# Signal recognition particle receptor subunit alpha homolog (SrpRalpha) in Drosophila melanogaster

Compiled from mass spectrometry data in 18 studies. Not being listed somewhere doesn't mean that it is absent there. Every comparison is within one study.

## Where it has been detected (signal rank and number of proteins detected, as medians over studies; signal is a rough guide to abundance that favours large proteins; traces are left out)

* male accessory gland: #190 of 1500 (1 study)
* prepupa: #450 of 6900 (1 study)
* midgut: #670 of 2400 (1 study)
* trachea: #420 of 700 (1 study)
* S2R+ cells: #1100 of 4200 (1 study)
* S2 cells (Drosophila melanogaster with Cricket paralysis virus): #640 of 1400 (1 study)
* S2 cells: #710 of 1400 (1 study)
* larva: #1400 of 5100 (2 studies, 520 to 2200)
* flight muscle: #1000 of 2200 (1 study)
* whole body: #1700 of 4900 (2 studies, 1300 to 2000)
* embryo: #1000 of 1600 (1 study)
* testis: #1900 of 5700 (1 study)
* head: #2200 of 5800 (2 studies, 2000 to 2300)

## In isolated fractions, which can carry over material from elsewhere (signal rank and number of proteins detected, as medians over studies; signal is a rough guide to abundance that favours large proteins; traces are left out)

* Kc167 cells, nucleus: #240 of 3600 (1 study)
* S2 cells, lipid droplets: #320 of 4100 (1 study)
* L2-4 cells, final pellet: #330 of 3300 (1 study)
* L2-4 cells, soluble nuclear extract: #790 of 3800 (1 study)
* embryo, nucleus: #810 of 3600 (1 study)
* L2-4 cells, membranes: #990 of 3900 (1 study)
* L2-4 cells, chromatin: #990 of 3400 (1 study)

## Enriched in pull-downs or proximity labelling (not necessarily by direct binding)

* DNA pull-downs of in vitro assembled chromatin from Drosophila melanogaster embryo extract incubated with adult head nuclear extract; meta-loop anchor L34_A39 DNA vs control DNA pull-down: 2.1× (n=3)